Title: A0A0D3A9V8 – Calreticulin in Brassica oleracea

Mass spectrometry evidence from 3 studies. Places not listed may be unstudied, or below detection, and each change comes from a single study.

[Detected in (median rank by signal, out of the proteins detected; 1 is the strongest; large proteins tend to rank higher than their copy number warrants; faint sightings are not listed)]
fermented cabbage (microbial community with Brassica oleracea)	no. 380 of 1000 (1 study)
leaf	no. 1400 of 5200 (1 study)

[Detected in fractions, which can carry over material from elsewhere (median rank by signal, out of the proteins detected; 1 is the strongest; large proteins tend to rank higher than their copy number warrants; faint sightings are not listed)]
apoplast, extracellular vesicles	no. 180 of 890 (1 study)